**Staphylococcus aureus NADH-dependent flavin oxidoreductase (SAUSA300_0859)**

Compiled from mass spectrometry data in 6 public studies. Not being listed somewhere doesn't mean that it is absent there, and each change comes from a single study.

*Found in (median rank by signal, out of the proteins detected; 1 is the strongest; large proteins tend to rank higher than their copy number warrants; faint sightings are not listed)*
cultured cells: no. 550 of 1500 (5 studies, 320 to 730)

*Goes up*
Staphylococcus aureus USA300 LAC wild-type cells grown in TSB | 500 µM 2,2-dipyridyl (6 h) vs untreated | 2x (n=3)
Staphylococcus aureus USA300 Lac (JE2) cells | 6 µM L15 (5 h) vs DMSO | 2.1x (n=4)
Staphylococcus aureus USA300 JE2 cultures in BHI broth | cefazolin (16 µg/mL) vs untreated | 7.1x (n=3)

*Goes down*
Staphylococcus aureus JE2 (MRSA) cultures grown on agar | growth on bovine serum vs growth on BHI | 1.7x (n=5)
Staphylococcus aureus JE2 (MRSA) cultures grown on agar | growth in milk vs growth on BHI | 3.3x (n=5)
Staphylococcus aureus JE2 (MRSA) cultures grown on agar | growth in milk vs growth on bovine serum | 1.7x (n=5)